# Hcar2 Hydroxycarboxylic acid receptor 2, Mus musculus [Q9EP66]

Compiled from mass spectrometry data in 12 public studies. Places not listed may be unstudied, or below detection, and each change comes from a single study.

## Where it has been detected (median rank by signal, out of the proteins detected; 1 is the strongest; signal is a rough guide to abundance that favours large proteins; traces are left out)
  lung neutrophils	no. 1600 of 4200 (1 study)
  liver-recruited macrophages	no. 2800 of 4600 (1 study)
  spinal cord macrophages	no. 4200 of 8400 (1 study)
  paw skin	no. 4200 of 6900 (2 studies, 3900 to 4600)
  splenic red pulp macrophages	no. 4300 of 6400 (1 study)
  subcutaneous adipose tissue	no. 5400 of 8700 (1 study)
  visceral adipose tissue	no. 5800 of 8700 (1 study)

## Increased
  Spg11 knockout vs wild type, both after LPS priming and intracellular LPS — 20,000×g organelle pellet of bone marrow-derived macrophages from mice — 1.6x (n=4)
  APP NL-G-F knock-in vs wild type, 12 months old — CD11b-positive microglia isolated from cerebrum of mice — 8.1x (n=3)
  CpG vs mock — MutuDC dendritic cell line from mouse — quantified only in CpG (n=3)
  imiquimod with vehicle gel vs vehicle gel only — back skin of adult mice — 2.1x (n=6)

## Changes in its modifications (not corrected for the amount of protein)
  S323 phosphorylation (Q9EP66): dexamethasone vs untreated, both insulin-stimulated — mouse 3T3-L1 adipocytes differentiated in culture — 10x lower (n=4)
  S325 phosphorylation (Q9EP66): dexamethasone vs untreated, both insulin-stimulated — mouse 3T3-L1 adipocytes differentiated in culture — 6.1x lower (n=4)
  S325 phosphorylation (Q9EP66): dexamethasone vs untreated, both unstimulated — mouse 3T3-L1 adipocytes differentiated in culture — 5.8x lower (n=4)
  T324 phosphorylation (Q9EP66): dexamethasone vs untreated, both insulin-stimulated — mouse 3T3-L1 adipocytes differentiated in culture — 6.8x lower (n=4)
  T324 phosphorylation (Q9EP66): dexamethasone vs untreated, both unstimulated — mouse 3T3-L1 adipocytes differentiated in culture — 10x lower (n=4)
  T329 phosphorylation (Q9EP66): insulin (100 nM, 10 min) vs no insulin, in control cells — mouse 3T3-L1 adipocytes differentiated in culture — 7.6x higher (n=6)
  Y354 phosphorylation (Q9EP66): chronic insulin vs untreated, both insulin-stimulated — mouse 3T3-L1 adipocytes differentiated in culture — 5.7x lower (n=4)